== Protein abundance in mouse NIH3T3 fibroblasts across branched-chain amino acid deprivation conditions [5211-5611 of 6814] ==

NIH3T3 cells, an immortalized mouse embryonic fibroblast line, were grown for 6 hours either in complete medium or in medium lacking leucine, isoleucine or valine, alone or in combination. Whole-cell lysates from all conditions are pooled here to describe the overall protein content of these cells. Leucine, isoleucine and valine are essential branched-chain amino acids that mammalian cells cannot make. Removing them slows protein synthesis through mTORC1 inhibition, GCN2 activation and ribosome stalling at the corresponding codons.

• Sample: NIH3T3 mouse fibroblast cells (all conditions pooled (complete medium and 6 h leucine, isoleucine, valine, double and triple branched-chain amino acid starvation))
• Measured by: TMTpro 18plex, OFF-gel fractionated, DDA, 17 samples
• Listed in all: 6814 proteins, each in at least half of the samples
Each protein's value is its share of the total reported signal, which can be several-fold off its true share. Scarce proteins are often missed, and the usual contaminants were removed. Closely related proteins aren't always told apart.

Symbol	Description	Share (ppm)
Med21	Mediator of RNA polymerase II transcription subunit 21	7
Garnl3	GTPase-activating Rap/Ran-GAP domain-like protein 3	7
Qtrt2	Queuine tRNA-ribosyltransferase accessory subunit 2	7
Tatdn1	Deoxyribonuclease TATDN1	7
Anapc10	Anaphase-promoting complex subunit 10	7
Pabpc1l	Polyadenylate-binding protein 1-like	7
Myo10	Unconventional myosin-X	7
Tesk2	Dual specificity testis-specific protein kinase 2	7
Dtnb	Dystrobrevin beta	7
Fars2	Phenylalanine--tRNA ligase, mitochondrial	7
Sorbs1	Sorbin and SH3 domain-containing protein 1	7
Strada	STE20-related kinase adapter protein alpha	7
Extl3	Exostoses (Multiple)-like 3	7
Fcgrt	Fcgrt protein	7
Nus1	Dehydrodolichyl diphosphate synthase complex subunit Nus1	7
B3galt6	Beta-1,3-galactosyltransferase 6	6.9
Tarbp1	tRNA (guanosine(18)-2'-O)-methyltransferase TARBP1	6.9
Igfbp6	Insulin-like growth factor-binding protein 6	6.9
Cep85	Centrosomal protein of 85 kDa	6.9
Q8VE95	UPF0598 protein C8orf82 homolog	6.9
Ddx11	ATP-dependent DNA helicase DDX11	6.9
Wdr44	WD repeat-containing protein 44	6.9
Gatb	Glutamyl-tRNA(Gln) amidotransferase subunit B, mitochondrial	6.9
Pkhd1l1	Fibrocystin-L	6.9
Phf10	PHD finger protein 10	6.9
Prss23	Serine protease 23	6.9
Cbr2	Carbonyl reductase [NADPH] 2	6.9
Stk16	Serine/threonine-protein kinase 16	6.9
Plekha1	Pleckstrin homology domain-containing family A member 1	6.9
Rprd1a	Regulation of nuclear pre-mRNA domain-containing protein 1A	6.9
Ino80c	INO80 complex subunit C	6.9
Trim59	Tripartite motif-containing protein 59	6.8
Slc35a3	UDP-N-acetylglucosamine transporter	6.8
Clock	Circadian locomoter output cycles protein kaput	6.8
Zcchc9	Zinc finger CCHC domain-containing protein 9	6.8
Brd8	Bromodomain-containing protein 8	6.8
Myo7a	Unconventional myosin-VIIa	6.8
Stard8	StAR-related lipid transfer protein 8	6.8
Pdzd2	PDZ domain-containing 2	6.8
Klhdc2	Kelch domain-containing protein 2	6.8
Snx33	Sorting nexin-33	6.8
Tcf20	Transcription factor 20	6.8
Ankrd50	Ankyrin repeat domain 50	6.8
Rnf214	RING finger protein 214	6.8
Cenpc	Centromere protein C	6.8
Pde6d	Retinal rod rhodopsin-sensitive cGMP 3',5'-cyclic phosphodiesterase subunit delta	6.8
Kif13b	Kinesin family member 13B	6.8
Clspn	Claspin	6.8
Ints12	Integrator complex subunit 12	6.8
Commd7	COMM domain-containing protein 7	6.8
Mllt10	Protein AF-10	6.8
Tspan4	Tetraspanin-4	6.7
Ubxn8	UBX domain-containing protein 8	6.7
Ptgr2	Prostaglandin reductase 2	6.7
Znf804a	Zinc finger protein 804A	6.7
Wdr62	WD repeat-containing protein 62	6.7
Ppp1r15b	Protein phosphatase 1 regulatory subunit 15B	6.7
Bloc1s1	Biogenesis of lysosome-related organelles complex 1 subunit 1	6.7
Aagab	Alpha- and gamma-adaptin-binding protein p34	6.7
E0CYV9	Uncharacterized protein C4orf54 homolog	6.7
Nectin2	Nectin-2	6.7
Edrf1	Erythroid differentiation-related factor 1	6.7
Zhx2	Zinc fingers and homeoboxes protein 2	6.7
Htt	Huntingtin	6.7
Ypel5	Protein yippee-like 5	6.7
Mcrip2	MAPK regulated corepressor interacting protein 2	6.7
Rpa2	Replication protein A 32 kDa subunit	6.7
Pycr1	Pyrroline-5-carboxylate reductase 1, mitochondrial	6.7
Zrsr2	U2 small nuclear ribonucleoprotein auxiliary factor 35 kDa subunit-related protein 2	6.7
Loxl3	Lysyl oxidase homolog 3	6.7
Aplf	Aprataxin and PNK-like factor	6.6
Ckap2l	Cytoskeleton-associated protein 2-like	6.6
Tceal8	Transcription elongation factor A protein-like 8	6.6
Rc3h1	RING-type E3 ubiquitin transferase	6.6
Sgms1	Phosphatidylcholine:ceramide cholinephosphotransferase 1	6.6
Hira	Protein HIRA	6.6
Slc35e1	Solute carrier family 35 member E1	6.6
Ankrd44	Serine/threonine-protein phosphatase 6 regulatory ankyrin repeat subunit B	6.6
Lyplal1	palmitoyl-protein hydrolase	6.6
Cdca2	Cell division cycle-associated protein 2	6.6
H2-K1	H-2 class I histocompatibility antigen, K-B alpha chain	6.6
Gm15446	Predicted gene 15446	6.6
Scaper	S phase cyclin A-associated protein in the ER	6.5
Ralgapa1	Ral GTPase-activating protein subunit alpha-1	6.5
Tmem165	Putative divalent cation/proton antiporter TMEM165	6.5
Glt8d2	Glycosyltransferase 8 domain-containing protein 2	6.5
Mios	GATOR2 complex protein MIOS	6.5
Paat	ATPase PAAT	6.5
Tor1a	Torsin-1A	6.5
Fra10ac1	Protein FRA10AC1 homolog	6.5
Tprkb	EKC/KEOPS complex subunit Tprkb	6.5
Cgrrf1	Cell growth regulator with RING finger domain protein 1	6.5
Larp1b	La ribonucleoprotein 1B	6.5
Plekha3	Pleckstrin homology domain-containing family A member 3	6.5
Tcf12	Transcription factor 12	6.5
D030056L22Rik	RIKEN cDNA D030056L22 gene	6.5
Ascc1	Activating signal cointegrator 1 complex subunit 1	6.5
Flrt2	Leucine-rich repeat transmembrane protein FLRT2	6.5
Pcyox1l	Prenylcysteine oxidase 1-like	6.5
Dnajc15	DnaJ homolog subfamily C member 15	6.5
Rnf149	E3 ubiquitin-protein ligase RNF149	6.5
Glmp	Glycosylated lysosomal membrane protein	6.4
Ptprn	Receptor-type tyrosine-protein phosphatase-like N	6.4
Chd1l	Chromodomain-helicase-DNA-binding protein 1-like	6.4
Uqcc1	Ubiquinol-cytochrome-c reductase complex assembly factor 1	6.4
B3gat3	Galactosylgalactosylxylosylprotein 3-beta-glucuronosyltransferase 3	6.4
Hoxd9	Homeobox protein Hox-D9	6.4
Cox19	Cytochrome c oxidase assembly protein COX19	6.4
Adarb1	Double-stranded RNA-specific editase 1	6.4
Mus81	Structure-specific endonuclease subunit MUS81	6.4
Zfpl1	Zinc finger protein-like 1	6.4
Chkb	Choline/ethanolamine kinase	6.4
Pak3	Serine/threonine-protein kinase PAK 3	6.4
Sap130	Histone deacetylase complex subunit SAP130	6.4
Tdrkh	Tudor and KH domain-containing protein	6.4
Sufu	Suppressor of fused homolog	6.4
Wdr47	WD repeat-containing protein 47	6.3
Ttc7a	Tetratricopeptide repeat protein 7A	6.3
A630089N07Rik	RIKEN cDNA A630089N07 gene	6.3
Alas1	5-aminolevulinate synthase	6.3
Fgd6	FYVE, RhoGEF and PH domain-containing protein 6	6.3
Cemip2	Cell surface hyaluronidase	6.3
Casp8ap2	CASP8-associated protein 2	6.3
Mtrr	Methionine synthase reductase	6.3
Usp45	Ubiquitin carboxyl-terminal hydrolase 45	6.3
Znf106	Zinc finger protein 106	6.3
Mapk7	Mitogen-activated protein kinase 7	6.3
Tbl1xr1	F-box-like/WD repeat-containing protein TBL1XR1	6.3
Ttf1	Transcription termination factor 1	6.3
Ssbp3	Single-stranded DNA-binding protein 3	6.3
Snx21	Sorting nexin-21	6.3
Yju2	Splicing factor YJU2	6.3
Ferry3	FERRY endosomal RAB5 effector complex subunit 3	6.3
Kars1	Lysine--tRNA ligase	6.3
Ttc5	Tetratricopeptide repeat protein 5	6.3
Mtco1	Cytochrome c oxidase subunit 1	6.3
Rabgap1l	Rab GTPase-activating protein 1-like	6.3
Epb41l5	Band 4.1-like protein 5	6.3
Tnks	Poly [ADP-ribose] polymerase tankyrase-1	6.3
Ints9	Integrator complex subunit 9	6.2
Smad3	Mothers against decapentaplegic homolog 3	6.2
Alg6	Dolichyl pyrophosphate Man9GlcNAc2 alpha-1,3-glucosyltransferase	6.2
Snrpe	Small nuclear ribonucleoprotein E	6.2
Gmnn	Geminin	6.2
Acvr2a	Activin receptor type-2A	6.2
Casp6	Caspase-6	6.2
Atg12	Ubiquitin-like protein ATG12	6.2
Zfc3h1	Zinc finger, C3H1-type-containing	6.2
Prkag2	5'-AMP-activated protein kinase subunit gamma-2	6.2
Zfp36l1	mRNA decay activator protein ZFP36L1	6.2
Znf451	E3 SUMO-protein ligase ZNF451	6.2
Trappc10	Trafficking protein particle complex subunit 10	6.2
Zftraf1	Zinc finger TRAF-type-containing protein 1	6.2
Ears2	Nondiscriminating glutamyl-tRNA synthetase EARS2, mitochondrial	6.2
Rsl24d1	Probable ribosome biogenesis protein RLP24	6.1
Fkbpl	FK506-binding protein-like	6.1
Cant1	Soluble calcium-activated nucleotidase 1	6.1
Msl1	Male-specific lethal 1 homolog	6.1
Cept1	Choline/ethanolaminephosphotransferase 1	6.1
Lats2	Serine/threonine-protein kinase LATS2	6.1
Cdr2l	Cerebellar degeneration-related protein 2-like	6.1
Arl15	ADP-ribosylation factor-like protein 15	6.1
Hmbox1	Homeobox-containing protein 1	6.1
Ift27	Intraflagellar transport protein 27 homolog	6.1
Lrrc8a	Volume-regulated anion channel subunit LRRC8A	6.1
Phlpp1	PH domain leucine-rich repeat-containing protein phosphatase 1	6.1
Procr	Endothelial protein C receptor	6.1
Zfyve9	Zinc finger FYVE domain-containing protein	6.1
Bloc1s6	Biogenesis of lysosome-related organelles complex 1 subunit 6	6.1
Frmd6	FERM domain-containing protein 6	6.1
Pan2	PAN2-PAN3 deadenylation complex catalytic subunit Pan2	6.1
Clp1	Polyribonucleotide 5'-hydroxyl-kinase Clp1	6.1
Mxra8	Matrix remodeling-associated protein 8	6.1
Mettl3	N(6)-adenosine-methyltransferase catalytic subunit METTL3	6.1
Gpsm2	G-protein-signaling modulator 2	6.1
Ext2	Exostosin-2	6
Dscc1	Sister chromatid cohesion protein DCC1	6
Bsdc1	BSD domain-containing protein 1	6
Entpd5	Ectonucleoside triphosphate diphosphohydrolase 5	6
Tonsl	Tonsoku-like protein	6
Mex3d	RNA-binding protein MEX3D	6
Habp4	Intracellular hyaluronan-binding protein 4	6
Napb	Beta-soluble NSF attachment protein	6
Mrfap1	MORF4 family-associated protein 1	6
Kdelr3	ER lumen protein-retaining receptor 3	6
Atp11c	Phospholipid-transporting ATPase	6
Nf2	Merlin	6
Psmc3ip	Homologous-pairing protein 2 homolog	6
Zscan25	Zinc finger and SCAN domain-containing 25	6
Adgra2	Adhesion G protein-coupled receptor A2	6
Timm21	Mitochondrial import inner membrane translocase subunit Tim21	6
Slc35c1	GDP-fucose transporter 1	6
Nfx1	Transcriptional repressor NF-X1	6
Ephb2	Ephrin type-B receptor 2	6
Adgrl2	Adhesion G protein-coupled receptor L2	6
Zfp91	E3 ubiquitin-protein ligase ZFP91	6
Ppl	Periplakin	6
Jade1	Protein Jade-1	6
Magi1	Membrane-associated guanylate kinase, WW and PDZ domain-containing protein 1	6
Ndufa7	NADH dehydrogenase [ubiquinone] 1 alpha subcomplex subunit 7	6
Synrg	Synergin gamma	6
Pcbp4	Poly(rC)-binding protein 4	5.9
Trak2	Trafficking protein, kinesin-binding 2	5.9
Plekhf2	Pleckstrin homology domain-containing family F member 2	5.9
Klhl42	Kelch-like protein 42	5.9
H2bc1	Histone H2B type 1-A	5.9
Lbh	Protein LBH	5.9
Mtnd1	NADH-ubiquinone oxidoreductase chain 1	5.9
Klhl9	Kelch-like protein 9	5.9
Zfhx4	Zinc finger homeobox protein 4	5.9
Camkk1	Calcium/calmodulin-dependent protein kinase kinase 1	5.9
Ifitm3	Interferon-induced transmembrane protein 3	5.9
Serinc5	Serine incorporator 5	5.9
Spns1	Protein spinster homolog 1	5.9
Zgpat	Zinc finger CCCH-type with G patch domain-containing protein	5.9
Tank	TRAF family member-associated NF-kappa-B activator	5.9
Nubpl	Iron-sulfur cluster transfer protein NUBPL	5.9
Mbnl3	Muscleblind-like protein 3	5.8
Dis3l	DIS3-like exonuclease 1	5.8
Sesn2	Sestrin-2	5.8
Gpcpd1	Glycerophosphocholine phosphodiesterase GPCPD1	5.8
Usp33	Ubiquitin carboxyl-terminal hydrolase	5.8
Ino80	Chromatin-remodeling ATPase INO80	5.8
Armcx3	Armadillo repeat-containing X-linked protein 3	5.8
Cnot7	CCR4-NOT transcription complex subunit 7	5.8
BC004004	cDNA sequence BC004004	5.8
Adat3	Probable inactive tRNA-specific adenosine deaminase-like protein 3	5.8
Akap10	A-kinase anchor protein 10, mitochondrial	5.8
Gnptab	N-acetylglucosamine-1-phosphotransferase subunits alpha/beta	5.8
Ift74	Intraflagellar transport protein 74 homolog	5.8
Tceal9	Transcription elongation factor A protein-like 9	5.8
Mis12	Protein MIS12 homolog	5.8
Ube4a	Ubiquitin conjugation factor E4 A	5.8
Rcor2	REST corepressor 2	5.8
Ranbp10	Ran-binding protein 10	5.7
Vps8	Vacuolar protein sorting-associated protein 8 homolog	5.7
Crebbp	Histone lysine acetyltransferase CREBBP	5.7
Naalad2	N-acetylated-alpha-linked acidic dipeptidase 2	5.7
Cyb5r4	Cytochrome b5 reductase 4	5.7
Ciao3	Cytosolic iron-sulfur assembly component 3	5.7
Kat2a	Histone acetyltransferase	5.7
Bltp3a	UHRF1 (ICBP90)-binding protein 1	5.7
Xirp2	Xin actin-binding repeat-containing protein 2	5.7
Dpy19l3	Protein C-mannosyl-transferase DPY19L3	5.7
Fgfr1op2	FGFR1 oncogene partner 2 homolog	5.7
Zdhhc6	Palmitoyltransferase ZDHHC6	5.7
Mageb2	MAGE family member B2	5.7
Kptn	KICSTOR complex protein kaptin	5.7
Llgl2	LLGL scribble cell polarity complex component 2	5.7
Cflar	CASP8 and FADD-like apoptosis regulator	5.7
Tlk1	Serine/threonine-protein kinase tousled-like 1	5.7
Mtcl3	Microtubule cross-linking factor 3	5.7
Lztfl1	Leucine zipper transcription factor-like protein 1	5.7
Bnip3	BCL2/adenovirus E1B 19 kDa protein-interacting protein 3	5.7
Alg11	GDP-Man:Man(3)GlcNAc(2)-PP-Dol alpha-1,2-mannosyltransferase	5.7
Ptges	Prostaglandin E synthase	5.7
Gtf2h1	General transcription factor IIH subunit 1	5.7
Med27	Mediator of RNA polymerase II transcription subunit 27	5.7
Slc25a51	Mitochondrial nicotinamide adenine dinucleotide transporter SLC25A51	5.7
LRWD1	Leucine-rich repeat and WD repeat-containing protein 1	5.7
Zfp644	Zinc finger protein 644	5.6
Csgalnact2	Chondroitin sulfate N-acetylgalactosaminyltransferase 2	5.6
Cog2	Conserved oligomeric Golgi complex subunit 2	5.6
Mink1	Misshapen-like kinase 1	5.6
Usp38	Ubiquitin carboxyl-terminal hydrolase 38	5.6
Arhgef10	Rho guanine nucleotide exchange factor 10	5.6
Ccnq	Cyclin-Q	5.6
Irs2	Insulin receptor substrate 2	5.6
Zmym3	Zinc finger MYM-type protein 3	5.6
Nlrp4a	NACHT, LRR and PYD domains-containing protein 4A	5.6
Atp5mpl	ATP synthase subunit ATP5MPL, mitochondrial	5.6
Gprc5b	G-protein coupled receptor family C group 5 member B	5.6
Gdap2	Ganglioside-induced differentiation-associated protein 2	5.6
Mid2	RING-type E3 ubiquitin transferase	5.6
Oaf	Out at first protein homolog	5.6
Rap2c	Ras-related protein Rap-2c	5.6
Tsen54	tRNA-splicing endonuclease subunit Sen54	5.6
Slc7a11	Cystine/glutamate transporter	5.6
Klc4	Kinesin light chain 4	5.6
Rdh13	Retinol dehydrogenase 13	5.6
Raf1	RAF proto-oncogene serine/threonine-protein kinase	5.5
Lpin3	phosphatidate phosphatase	5.5
Tgfbrap1	Transforming growth factor-beta receptor-associated protein 1	5.5
Med13l	Mediator of RNA polymerase II transcription subunit 13	5.5
Rpl3l	Large ribosomal subunit protein uL3-like	5.5
Stbd1	Starch-binding domain-containing protein 1	5.5
Mgat5	Alpha-1,6-mannosylglycoprotein 6-beta-N-acetylglucosaminyltransferase A	5.5
Rgl2	Ral guanine nucleotide dissociation stimulator-like 2	5.5
Rbfa	Putative ribosome-binding factor A, mitochondrial	5.5
Pold3	DNA polymerase delta subunit 3	5.5
Kansl3	KAT8 regulatory NSL complex subunit 3	5.5
Fcsk	L-fucose kinase	5.5
Ndst1	Bifunctional heparan sulfate N-deacetylase/N-sulfotransferase 1	5.5
Ccdc61	Centrosomal protein CCDC61	5.5
Ing4	Inhibitor of growth protein 4	5.5
Ube2b	Ubiquitin-conjugating enzyme E2 B	5.5
Gm15097	Predicted gene 15097	5.4
Rabl6	Rab-like protein 6	5.4
Mettl7a1	Methyltransferase-like 7A1	5.4
Kat5	histone acetyltransferase	5.4
Heg1	Protein HEG homolog 1	5.4
Syn1	Synapsin-1	5.4
Cds2	Phosphatidate cytidylyltransferase 2	5.4
Rab33b	Ras-related protein Rab-33B	5.4
Dhx35	RNA helicase	5.4
Ugcg	Ceramide glucosyltransferase	5.4
Pklr	Pyruvate kinase	5.4
Arl14ep	ARL14 effector protein	5.3
Ring1	E3 ubiquitin-protein ligase RING1	5.3
Itgb5	Integrin beta	5.3
Atxn1l	Ataxin-1-like	5.3
Tapt1	Transmembrane anterior posterior transformation protein 1	5.3
Dse	Dermatan-sulfate epimerase	5.3
Tprg1l	Tumor protein p63-regulated gene 1-like protein	5.3
Ralgapb	Ral GTPase-activating protein subunit beta	5.3
Kdm3a	Lysine-specific demethylase 3A	5.3
Igsf3	Immunoglobulin superfamily member 3	5.3
Flcn	Folliculin	5.3
Rnf41	E3 ubiquitin-protein ligase NRDP1	5.3
Isca2	Iron-sulfur cluster assembly 2 homolog, mitochondrial	5.3
Slc19a2	Thiamine transporter 1	5.2
Sil1	Nucleotide exchange factor SIL1	5.2
Gmpr	GMP reductase 1	5.2
Cdk8	Cyclin-dependent kinase 8	5.2
Naga	Alpha-N-acetylgalactosaminidase	5.2
Fbxo21	F-box only protein 21	5.2
Col7a1	Collagen alpha-1(VII) chain	5.2
Ndufaf4	NADH dehydrogenase [ubiquinone] 1 alpha subcomplex assembly factor 4	5.2
Cdca3	Cell division cycle-associated protein 3	5.2
Mrpl16	Large ribosomal subunit protein uL16m	5.2
Galnt10	Polypeptide N-acetylgalactosaminyltransferase 10	5.2
Clk3	Dual specificity protein kinase CLK3	5.2
Polr2i	DNA-directed RNA polymerase II subunit RPB9	5.2
Cenpk	Centromere protein K	5.2
Dab2ip	Disabled homolog 2-interacting protein	5.2
Zdhhc8	Palmitoyltransferase ZDHHC8	5.2
Fbxo4	F-box only protein 4	5.2
Mapre3	Microtubule-associated protein RP/EB family member 3	5.2
Cep192	Centrosomal protein 192	5.2
Ifi30	Gamma-interferon-inducible lysosomal thiol reductase	5.2
Ascc2	Activating signal cointegrator 1 complex subunit 2	5.2
Stk38l	Serine/threonine-protein kinase 38-like	5.2
Akap12	A-kinase anchor protein 12	5.2
Trank1	TPR and ankyrin repeat-containing protein 1	5.2
Dcp2	m7GpppN-mRNA hydrolase	5.2
Fbxw8	F-box/WD repeat-containing protein 8	5.2
Rlig1	RNA ligase 1	5.1
Haus1	HAUS augmin-like complex subunit 1	5.1
Pdcd4	Programmed cell death protein 4	5.1
Fyn	Tyrosine-protein kinase Fyn	5.1
Fzd1	Frizzled-1	5.1
Scoc	Short coiled-coil protein	5.1
Clstn1	Calsyntenin-1	5.1
Ercc1	DNA excision repair protein ERCC-1	5.1
Cdc42ep4	Cdc42 effector protein 4	5.1
Bgn	Biglycan	5.1
Slc25a32	Solute carrier family 25 member 32	5.1
Alms1	Centrosome-associated protein ALMS1	5.1
Pcbp3	Poly(rC)-binding protein 3	5.1
Map3k3	Mitogen-activated protein kinase kinase kinase 3	5.1
Lztr1	Leucine-zipper-like transcriptional regulator 1	5.1
Nek1	Nek1 protein	5.1
Slc23a2	Solute carrier family 23 member 2	5.1
Trdmt1	tRNA (cytosine(38)-C(5))-methyltransferase	5.1
Traf4	TNF receptor-associated factor 4	5.1
Brip1	Fanconi anemia group J protein homolog	5.1
Cry1	Cryptochrome-1	5
Tspan9	Tetraspanin-9	5
Ube2q2	Ubiquitin-conjugating enzyme E2 Q2	5
Galnt4	Polypeptide N-acetylgalactosaminyltransferase 4	5
Arhgap24	Rho GTPase-activating protein 24	5
Cdan1	Codanin-1	5
Zmynd11	Zinc finger MYND domain-containing protein 11	5
Fnip2	Folliculin-interacting protein 2	5
Arid5b	AT-rich interactive domain-containing protein 5B	5
Nfia	Nuclear factor 1	5
Bin3	Bridging integrator 3	5
Pdzd11	PDZ domain-containing protein 11	5
Q80WR5	UPF0688 protein C1orf174 homolog	5
Dennd5b	DENN domain-containing protein 5B	5
Qrsl1	Glutamyl-tRNA(Gln) amidotransferase subunit A, mitochondrial	5
Urgcp	Up-regulator of cell proliferation	5
Usp31	Ubiquitin-specific peptidase 31	4.9
Msl3	MSL complex subunit 3	4.9
Hps3	Hermansky-Pudlak syndrome 3 protein homolog	4.9
Fam76a	Protein FAM76A	4.9
Fadd	FAS-associated death domain protein	4.9
Kifc3	Kinesin-like protein	4.9
Pdcd2l	Programmed cell death protein 2-like	4.9
Mapk8ip3	C-Jun-amino-terminal kinase-interacting protein 3	4.9
Mul1	Mitochondrial ubiquitin ligase activator of NFKB 1	4.9
Apba3	Amyloid-beta A4 precursor protein-binding family A member 3	4.9
Rttn	Rotatin	4.9
Znf318	Zinc finger protein 318	4.9
Zfp37	Zinc finger protein 37	4.9
Msantd2	Myb/SANT-like DNA-binding domain-containing protein 2	4.9
Dym	Dymeclin	4.9
Cpne8	Copine-8	4.9
Znf131	Zinc finger protein 131	4.9
Ankrd39	Ankyrin repeat domain-containing protein 39	4.8
Usp27x	Ubiquitin carboxyl-terminal hydrolase 27	4.8